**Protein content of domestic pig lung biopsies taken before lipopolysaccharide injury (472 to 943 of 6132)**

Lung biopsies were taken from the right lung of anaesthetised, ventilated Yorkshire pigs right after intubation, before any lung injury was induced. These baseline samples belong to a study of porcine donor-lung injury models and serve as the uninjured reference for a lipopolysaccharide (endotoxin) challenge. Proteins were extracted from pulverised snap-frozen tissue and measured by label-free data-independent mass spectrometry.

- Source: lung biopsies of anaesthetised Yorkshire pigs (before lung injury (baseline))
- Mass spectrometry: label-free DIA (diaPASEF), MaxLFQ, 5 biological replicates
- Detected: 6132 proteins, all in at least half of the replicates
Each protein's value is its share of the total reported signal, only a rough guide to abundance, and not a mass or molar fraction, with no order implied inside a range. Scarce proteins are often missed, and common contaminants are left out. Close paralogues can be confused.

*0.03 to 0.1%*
- A0A075B7I5, Ig-like domain-containing protein
- A0A286ZM82
- A0A287A286
- A0A287A4M8
- A0A287B0C3
- A0A8W4FLE1, 60S ribosomal protein L13a
- ABHD14B, Abhydrolase domain containing 14B
- ACTBL2, Actin beta like 2
- ACTN2, Actinin alpha 2
- ADIPOQ, Adiponectin, C1Q and collagen domain containing
- AFM, Afamin
- AGRN, Agrin
- AGT, Angiotensinogen
- AHCY, Adenosylhomocysteinase
- akr, Aldo-keto reductase
- AMBP, Protein AMBP
- ANXA4, Annexin A4
- ANXA7, Annexin
- AP2A1, AP-2 complex subunit alpha
- APOB, Apolipoprotein B
- ARL8B, ADP ribosylation factor like GTPase 8B
- ATP2A2, Sarcoplasmic/endoplasmic reticulum calcium ATPase 2
- ATP5F1C, ATP synthase subunit gamma
- ATP5PO, ATP synthase peripheral stalk subunit OSCP, mitochondrial
- BCAP31, B-cell receptor-associated protein
- C4BPA, Sushi domain-containing protein
- CAPG, Capping actin protein, gelsolin like
- CAV2, Caveolin-2
- CCT3, T-complex protein 1 subunit gamma
- CCT8, T-complex protein 1 subunit theta
- CD81, CD81 molecule
- CFH, Sushi domain-containing protein
- CLEC3B, C-type lectin domain family 3 member B
- CMPK1, UMP-CMP kinase
- CNDP2, Carnosine dipeptidase 2
- COL12A1, Collagen type XII alpha 1 chain
- COL18A1, Collagen type XVIII alpha 1 chain
- COL1A1, Collagen alpha-1(I) chain preproprotein
- COL6A6, Collagen type VI alpha 6 chain
- CORO1A, Coronin
- CTSB, Cathepsin B
- CTSS, Cathepsin S
- CTTN, Cortactin
- DDX5, Probable ATP-dependent RNA helicase DDX5
- DDX6, RNA helicase
- DLST, Dihydrolipoyllysine-residue succinyltransferase component of 2-oxoglutarate dehydrogenase complex, mitochondrial
- DSTN, Destrin
- DYNC1H1, Dynein cytoplasmic 1 heavy chain 1
- EIF4H, Eukaryotic translation initiation factor 4H
- EIF5A, Translation elongation factor IF5A C-terminal domain-containing protein
- ELAVL1, ELAV-like protein
- ESYT1, Extended synaptotagmin 1
- F1SSA6, Myosin motor domain-containing protein
- F2, Prothrombin
- FKBP1A, peptidylprolyl isomerase
- FMO1, Flavin-containing monooxygenase 1
- FSCN1, Fascin
- GALM, Galactose mutarotase
- GBP1, Guanylate binding protein 1
- GLRX, Glutaredoxin-1
- GNAS, GNAS complex locus
- GPX3, Glutathione peroxidase 3
- HADHA, Trifunctional enzyme subunit alpha, mitochondrial
- HMGN3, High mobility group nucleosomal binding domain 3
- HNRNPR, Heterogeneous nuclear ribonucleoprotein R isoform X2
- HNRNPUL2, Heteroous nuclear ribonucleoprotein U like 2
- HSPA9, Stress-70 protein, mitochondrial
- IDH1, Isocitrate dehydrogenase
- KCTD12, Potassium channel tetramerization domain containing 12
- KHDRBS1, KH RNA binding domain containing, signal transduction associated 1
- LCN2, Lipocalin 2
- LMCD1, LIM and cysteine-rich domains protein 1
- LOC100622780, Thymopoietin
- LOC110255185, C-type lectin domain-containing protein
- LXN, Latexin
- MAOB, Amine oxidase [flavin-containing] B
- MCT7, Tryptase
- NAXD, ATP-dependent (S)-NAD(P)H-hydrate dehydratase
- NDUFA4, Cytochrome c oxidase subunit NDUFA4
- NID1, Nidogen 1
- OSTF1, Osteoclast-stimulating factor 1
- PARVA, Parvin alpha
- PDIA4, Protein disulfide-isomerase
- PECAM1, Platelet endothelial cell adhesion molecule
- PF4, Platelet factor 4
- PHB1, Prohibitin
- PLS1, Plastin 1
- PPP2CB, Serine/threonine-protein phosphatase 2A catalytic subunit beta isoform
- PRKAR1A, Protein kinase cAMP-dependent type I regulatory subunit alpha
- PSIP1, PC4 and SFRS1 interacting protein 1
- PSMA1, Proteasome subunit alpha type
- PSMB1, Proteasome subunit beta
- PSMB2, Proteasome subunit beta
- PSME2, Proteasome activator complex subunit 2
- PTMA, Prothymosin alpha
- PURA, Purine rich element binding protein A
- RAB10, small monomeric GTPase
- RAB2A, RAB2A, member RAS onco family
- RALA, RAS like proto-oncogene A
- RPL11, Large ribosomal subunit protein uL5
- RPL17, 60S ribosomal protein L17
- RPL19, 60S ribosomal protein L19
- RPL31, Large ribosomal subunit protein eL31
- RPL36, 60S ribosomal protein L36
- RPL9, 60S ribosomal protein L9
- RPN1, Dolichyl-diphosphooligosaccharide--protein glycosyltransferase subunit 1
- RPN2, Dolichyl-diphosphooligosaccharide--protein glycosyltransferase subunit 2
- RPS10, Ribosomal protein S10
- RPS11, 40S ribosomal protein S11
- RPS5, Small ribosomal subunit protein uS7
- RPS6, 40S ribosomal protein S6
- RRAS, RAS related
- RUVBL1, RuvB-like helicase
- SDHB, Succinate dehydrogenase [ubiquinone] iron-sulfur subunit, mitochondrial
- SEPTIN11, Septin
- SEPTIN2, Septin-2
- SEPTIN7, Septin
- SERPINA1, Alpha-1-antitrypsin
- SERPIND1, Heparin cofactor 2
- SH3BGRL3, SH3 domain-binding glutamic acid-rich-like protein
- SLC25A11, Mitochondrial 2-oxoglutarate/malate carrier protein
- SLC25A4, ADP/ATP translocase
- SNRPN, Small nuclear ribonucleoprotein-associated protein
- SPARC, SPARC
- SPR, Sepiapterin reductase
- SRI, Sorcin
- ST13, ST13 Hsp70 interacting protein
- SUB1, Activated RNA polymerase II transcriptional coactivator p15
- SYNCRIP, Synaptotagmin binding cytoplasmic RNA interacting protein
- TALDO1, Transaldolase
- TGFB1I1, Transforming growth factor beta-1-induced transcript 1 protein
- TMSB4, Thymosin beta-4
- TPT1, Translationally-controlled tumor protein
- TXNDC5, Thioredoxin domain containing 5
- U2AF2, Splicing factor U2AF subunit
- UBE2D2, Ubiquitin-conjugating enzyme E2 D2
- UBE2L3, E2 ubiquitin-conjugating enzyme
- UBE2V2, Ubiquitin conjugating enzyme E2 V2
- UFM1, Ubiquitin-fold modifier 1
- VAPA, Vesicle-associated membrane protein-associated protein A
- VDAC1, Non-selective voltage-gated ion channel VDAC1
- VPS26A, VPS26, retromer complex component A
- VPS35, Vacuolar protein sorting-associated protein 35
- VTN, Vitronectin

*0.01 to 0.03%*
- A0A287AA42, Ig-like domain-containing protein
- A0A287AU93, Ig-like domain-containing protein
- A0A287B5G0, Ig-like domain-containing protein
- A0A287BAN5
- A0A480V1M7
- A0A5G2QIZ7
- A0A5G2QJS5, Acidic leucine-rich nuclear phosphoprotein 32 family member
- A0A5G2QPX6, Uncharacterized protein
- A0A5G2QTP9
- A0A5G2QVV0
- A0A5G2QW92
- A0A5G2QWE9
- A0A5G2QXZ4, Glutathione S-transferase
- A0A5G2R941
- A0A5G2RAV7
- A0A5G2RN51
- A0A8W4F774, 40S ribosomal protein S29
- A0A8W4FGK7, Ig-like domain-containing protein
- A0A8W4FHY5, Ig-like domain-containing protein
- A0A8W4FMI6, Ig-like domain-containing protein
- ACLY, ATP-citrate synthase
- ACO1, Aconitase 1
- ACP1, Low molecular weight phosphotyrosine protein phosphatase
- ACSL5, Long-chain-fatty-acid--CoA ligase
- ACTR1A, Alpha-centractin
- ADD1, Adducin 1
- AK3, GTP:AMP phosphotransferase AK3, mitochondrial
- AKR1B1, Aldo-keto reductase family 1 member B1
- AKR7A2, Aflatoxin B1 aldehyde reductase member 4
- ALDH1L2, 10-formyltetrahydrofolate dehydrogenase
- ALDH7A1, aldehyde dehydrogenase (NAD(+))
- ALDOC, Fructose-bisphosphate aldolase
- ALOX5AP, Arachidonate 5-lipoxygenase activating protein
- ANK1, Ankyrin 1
- ANP32B, Acidic leucine-rich nuclear phosphoprotein 32 family member
- AP1B1, AP complex subunit beta
- AP2A2, Adaptor related protein complex 2 subunit alpha 2
- AP2M1, AP-2 complex subunit mu
- APEH, Acylamino-acid-releasing enzyme
- APEX1, DNA-(apurinic or apyrimidinic site) endonuclease
- APMAP, Adipocyte plasma membrane-associated protein
- APOE, Apolipoprotein E
- AQP5, Aquaporin-5
- ARCN1, Coatomer subunit delta
- ARF6, ADP-ribosylation factor 6
- ARHGAP1, Rho GTPase activating protein 1
- ARL6IP5, PRA1 family protein 3
- ASAH1, N-acylsphingosine amidohydrolase 1
- ASPN, Asporin
- ATL3, Atlastin GTPase 3
- ATP1B1, Sodium/potassium-transporting ATPase subunit beta-1
- ATP2B1, Calcium-transporting ATPase
- ATP5MK, ATP synthase membrane subunit k
- ATP5PB, ATP synthase subunit b
- BLVRA, Biliverdin reductase A
- BST1, ADP-ribosyl cyclase/cyclic ADP-ribose hydrolase
- C1QBP, Complement component 1 Q subcomponent-binding protein, mitochondrial
- C4A, Complement C4A (Rodgers blood group)
- C7, Complement C7
- CAB39L, Calcium binding protein 39 like
- CAND1, Cullin associated and neddylation dissociated 1
- CAST, Calpastatin
- CAVIN3, Caveolae associated protein 3
- CCDC93, Coiled-coil domain-containing protein 93
- CCT2, T-complex protein 1 subunit beta
- CCT4, T-complex protein 1 subunit delta
- CCT6A, Chaperonin containing TCP1 subunit 6A
- CD34, CD34 molecule
- CD59, CD59 glycoprotein
- CD5L, CD5 molecule like
- CD93, CD93 molecule
- CDC37, Hsp90 co-chaperone Cdc37
- CDH5, Cadherin-5
- CFI, Complement factor I
- CLIC2, Chloride intracellular channel protein
- CLIC3, Chloride intracellular channel 3
- CLU, Clusterin
- COPA, Coatomer subunit alpha
- COPB2, Coatomer subunit beta'
- CORO1C, Coronin
- COX6B, Cytochrome c oxidase subunit
- COX6C, Cytochrome c oxidase subunit 6C
- CPNE1, Copine 1
- CPNE3, Copine-3
- CRYAB, Alpha-crystallin B chain
- CSE1L, Exportin-2
- CSK, Tyrosine-protein kinase
- CTNNB1, Catenin beta 1
- CTSZ, cathepsin X
- CYB5A, Cytochrome b5
- CYBB, NADPH oxidase 2
- CYCS, Cytochrome c
- CYFIP1, Cytoplasmic FMR1 interacting protein 1
- CYRIB, CYFIP related Rac1 interactor B
- DAD1, Dolichyl-diphosphooligosaccharide--protein glycosyltransferase subunit DAD1
- DAZAP1, DAZ associated protein 1
- DBNL, Drebrin like
- DCXR, Dicarbonyl and L-xylulose reductase
- DDT, D-dopachrome decarboxylase
- DECR1, 2,4-dienoyl-CoA reductase 1
- DLAT, Acetyltransferase component of pyruvate dehydrogenase complex
- DLD, Dihydrolipoyl dehydrogenase, mitochondrial
- DNPEP, Aspartyl aminopeptidase
- DPP4, Dipeptidyl peptidase 4
- DYNLL1, Dynein light chain
- DYNLRB1, Dynein light chain roadblock-type 1
- ECHS1, Enoyl-CoA hydratase, mitochondrial
- EEF1D, Eukaryotic translation elongation factor 1 delta
- EFHD2, EF-hand domain family member D2
- EHD1, EH domain-containing protein 1
- EIF1, Eukaryotic translation initiation factor 1
- EIF3A, Eukaryotic translation initiation factor 3 subunit A
- ENTPD1, Ectonucleoside triphosphate diphosphohydrolase 1
- EPB41, Protein 4.1
- EPHX1, Epoxide hydrolase 1
- EPX, Eosinophil peroxidase
- ERO1A, ERO1-like protein alpha
- ETFB, Electron transfer flavoprotein subunit beta
- F11R, Junctional adhesion molecule A
- F13A1, Coagulation factor XIII A chain
- F1S9H7, Ig-like domain-containing protein
- FAHD2A, Fumarylacetoacetase-like C-terminal domain-containing protein
- FERMT3, FERM domain containing kindlin 3
- FKBP11, peptidylprolyl isomerase
- FKBP2, peptidylprolyl isomerase
- FLNC, Filamin C
- FMO2, Flavin-containing monooxygenase
- FUBP1, Far upstream element binding protein 1
- GALK1, Galactokinase 1
- GANAB, Neutral alpha-glucosidase AB
- GET3
- GMPR2, GMP reductase
- GNAI3, G protein subunit alpha i3
- GNAQ, Guanine nucleotide-binding protein G(q) subunit alpha
- GRB2, Growth factor receptor bound protein 2
- HABP2, Hyaluronan binding protein 2
- HDAC2, Histone deacetylase 2
- HDGF, Heparin binding growth factor
- HDGFL2, HDGF like 2
- HINT1, Histidine triad nucleotide binding protein 1
- HK1, hexokinase
- HNRNPH2, Heterogeneous nuclear ribonucleoprotein H2
- HNRNPH3, Heteroous nuclear ribonucleoprotein H3
- HPRT1, Hypoxanthine-guanine phosphoribosyltransferase
- HSD11B1, Corticosteroid 11-beta-dehydrogenase isozyme 1
- HSD17B10, Hydroxysteroid 17-beta dehydrogenase 10
- HSD17B11, Estradiol 17-beta-dehydrogenase 11
- HSD17B12, Hydroxysteroid 17-beta dehydrogenase 12
- HSPA12B, Heat shock protein family A (Hsp70) member 12B
- HSPA4, Heat shock 70 kDa protein 4
- HSPA6, Heat shock protein family A (Hsp70) member 6
- HYOU1, Hypoxia up-regulated 1
- IMMT, MICOS complex subunit MIC60
- IMPA1, Inositol-1-monophosphatase
- INHCA, Inhibitor of carbonic anhydrase
- ITGA1, Integrin subunit alpha 1
- ITGB2, Integrin beta
- JCHAIN, Joining chain of multimeric IgA and IgM
- KHSRP, Far upstream element-binding protein 2
- KNG1, Kininogen 1
- KPNB1, Importin subunit beta-1
- LAMA4, Laminin subunit alpha 4
- LAMB2, Laminin subunit beta-2
- LBR, Delta(14)-sterol reductase LBR
- LGMN, Legumain
- LIMS1, LIM zinc-binding domain-containing protein
- LIMS2, LIM and senescent cell antigen-like-containing domain protein
- LMNB2, Lamin B2
- LOC100622246, Carbonyl reductase (NADPH)
- LOC100624149, protein-synthesizing GTPase
- LOC100739080, Peptidase S1 domain-containing protein
- LOC106510200, glutathione transferase
- LOC110255312, IF rod domain-containing protein
- LOC110255331, Uncharacterized protein
- LPCAT1, Lysophosphatidylcholine acyltransferase 1
- LYN, Tyrosine-protein kinase
- MAP2K2, Dual specificity mitogen-activated protein kinase kinase 2
- MARCKS, Myristoylated alanine rich protein kinase C substrate
- MCAM, Melanoma cell adhesion molecule
- MFSD10, Major facilitator superfamily domain containing 10
- MGST3, Microsomal glutathione S-transferase 3
- MLEC, Malectin
- MTARC2, Mitochondrial amidoxime reducing component 2
- MYL9, Myosin regulatory light polypeptide 9
- MYO1B, Myosin IB
- MYOF, Myoferlin
- NANS, N-acetylneuraminate synthase
- NAP1L1, Nucleosome assembly protein 1 like 1
- NARS1, asparagine--tRNA ligase
- NDUFV2, NADH dehydrogenase [ubiquinone] flavoprotein 2, mitochondrial
- NFIB, Nuclear factor 1
- NHERF1, Na(+)/H(+) exchange regulatory cofactor NHE-RF
- NHERF2, NHERF family PDZ scaffold protein 2
- NIBAN2, Niban apoptosis regulator 2
- NID2, Nidogen 2
- NPEPPS, Aminopeptidase
- NRAS, GTPase NRas
- NUDT5, ADP-sugar pyrophosphatase
- OAS2, 2'-5' oligoadenylate synthase
- OGDH, 2-oxoglutarate dehydrogenase complex component E1
- OLFML3, Olfactomedin like 3
- OXCT1, Succinyl-CoA:3-ketoacid coenzyme A transferase 1, mitochondrial
- P04246, Hemoglobin subunit theta
- P12068, Lysozyme C-2
- P15980, SLA class II histocompatibility antigen, DQ haplotype C alpha chain
- PA2G4, Peptidase M24 domain-containing protein
- PAFAH1B1, Platelet-activating factor acetylhydrolase IB subunit alpha
- PAFAH1B2, Platelet activating factor acetylhydrolase 1b catalytic subunit 2
- PALLD, Palladin isoform X4
- PCMT1, Protein-L-isoaspartate(D-aspartate) O-methyltransferase
- PCYOX1, Prenylcysteine oxidase 1
- PDLIM5, PDZ and LIM domain 5
- PDLIM7, PDZ and LIM domain 7
- PDXK, Pyridoxal kinase
- PEPD, Peptidase D
- PGLYRP1, Peptidoglycan-recognition protein
- PGRMC2, Progesterone receptor membrane component 2
- PHPT1, 14 kDa phosphohistidine phosphatase
- PLPBP, Pyridoxal phosphate homeostasis protein
- PNP, Purine nucleoside phosphorylase
- POSTN, Periostin
- PPP2R1A, Serine/threonine-protein phosphatase 2A 65 kDa regulatory subunit A alpha isoform
- PRKCSH, Glucosidase 2 subunit beta
- PRKG1, cGMP-dependent protein kinase
- PSMA4, Proteasome subunit alpha type
- PSMB3, Proteasome subunit beta
- PSMD12, 26S proteasome non-ATPase regulatory subunit 12
- PSMD2, 26S proteasome non-ATPase regulatory subunit 2
- PSMD3, 26S proteasome non-ATPase regulatory subunit 3
- PTGES3, Prostaglandin E synthase 3
- PYGB, Alpha-1,4 glucan phosphorylase
- Q28987, Cystatin-A8
- QDPR, Dihydropteridine reductase
- RAB14, Ras-related protein Rab-14
- RAB18, Ras-related protein Rab-18
- RAB1A, Ras-related protein Rab-1A
- RAB21, Ras-related protein Rab-21
- RAB5B, RAB5B, member RAS oncogene family
- RAB5C, RAB5C, member RAS oncogene family
- RAC2, Rac family small GTPase 2
- RALY, RALY heteroous nuclear ribonucleoprotein
- RANBP1, RAN binding protein 1
- RARS1, Arginine--tRNA ligase, cytoplasmic
- RBBP4, RB binding protein 4, chromatin remodeling factor
- RBP4, Retinol-binding protein 4
- RDX, Radixin
- RNH1, Ribonuclease inhibitor
- RNPEP, Aminopeptidase B isoform a
- RPL21, Large ribosomal subunit protein eL21
- RPL28, 60S ribosomal protein L28
- RPL29, Large ribosomal subunit protein eL29
- RPL32, Large ribosomal subunit protein eL32
- RPL35, Large ribosomal subunit protein uL29
- RPL35A, 60S ribosomal protein L35a
- RPL36A, Large ribosomal subunit protein eL42
- RPL38, 60S ribosomal protein L38
- RPLP2, 60S acidic ribosomal protein P2
- RPS17, Small ribosomal subunit protein eS17
- RPS20, Small ribosomal subunit protein uS10
- RPS24, 40S ribosomal protein S24
- RPS26, Small ribosomal subunit protein eS26
- RPS27, 40S ribosomal protein S27
- RRBP1, Ribosome binding protein 1
- RTN3, Reticulon
- S100A11, Protein S100-A11
- S100A12, Protein S100-A12
- S100A6, Protein S100-A6
- S100A9, S100 calcium binding protein A9
- SAR1A, Small COPII coat GTPase SAR1A
- SARS1, Serine--tRNA ligase, cytoplasmic
- SCARB2, Scavenger receptor class B member 2
- SCPEP1, Carboxypeptidase
- SDHA, Succinate dehydrogenase [ubiquinone] flavoprotein subunit, mitochondrial
- SEC11A, Signal peptidase complex catalytic subunit SEC11
- SEC31A, SEC31 homolog A, COPII coat complex component
- SEC61A1, SEC61 translocon subunit alpha 1
- SEC61B, SEC61 translocon subunit beta
- SEPTIN9, Septin 9
- SERPINB6, Serpin domain-containing protein
- SERPINF2, Alpha-2-antiplasmin isoform X2
- SET, SET nuclear proto-onco
- SF3B3, Splicing factor 3b subunit 3
- SFTPA1, Pulmonary surfactant-associated protein A
- SFXN3, Sidoreflexin
- SKP1, S-phase kinase-associated protein 1
- SLA-DRA1, MHC class II antigen
- SLC25A24, Solute carrier family 25 member 24
- SND1, Staphylococcal nuclease domain-containing protein
- SNRPG, Small nuclear ribonucleoprotein G
- SNTB2, Syntrophin beta 2
- SOD3, Superoxide dismutase
- SORBS1, Sorbin and SH3 domain containing 1
- SPCS1, Signal peptidase complex subunit 1
- SPTA1, Spectrin alpha, erythrocytic 1
- SRSF1, Serine/arginine-rich splicing factor 1
- SRSF2, Serine/arginine-rich splicing factor 2
- SRSF6, SFRS6
- SSB, Lupus La protein
- SSR1, Translocon-associated protein subunit alpha
- SSR4, Translocon-associated protein subunit delta
- STT3A, dolichyl-diphosphooligosaccharide--protein glycotransferase
- SUCLG1, Succinate--CoA ligase [ADP/GDP-forming] subunit alpha, mitochondrial
- SUCLG2, Succinate--CoA ligase [GDP-forming] subunit beta, mitochondrial
- SUMO3, Small ubiquitin-related modifier
- SURF4, Surfeit locus protein 4
- SYNGR2, Synaptogyrin
- SYNPO2, Synaptopodin 2
- TFG, Trafficking from ER to golgi regulator
- THBS1, Thrombospondin 1
- TJP1, Tight junction protein 1
- TMED9, Transmembrane emp24 domain-containing protein 9
- TMOD1, Tropomodulin-1
- TMOD3, Tropomodulin 3
- TPM2, Tropomyosin 2
- TRIM28, Tripartite motif containing 28
- TUFM, Elongation factor Tu
- TXNDC17, Thioredoxin domain-containing protein 17
- TXNL1, Thioredoxin like 1
- UBE2K, E2 ubiquitin-conjugating enzyme
- UBQLN1, Ubiquilin 1
- UGGT1, UDP-glucose glycoprotein glucosyltransferase 1
- UGP2, UTP--glucose-1-phosphate uridylyltransferase
- UQCRC2, Cytochrome b-c1 complex subunit 2, mitochondrial
- USP14, Ubiquitin carboxyl-terminal hydrolase
- UTP4, U3 small nucleolar RNA-associated protein 4 homolog isoform 1
- VCAN, Versican core protein
- YBX1, Y-box binding protein 1
- YKT6, YKT6 v-SNARE homolog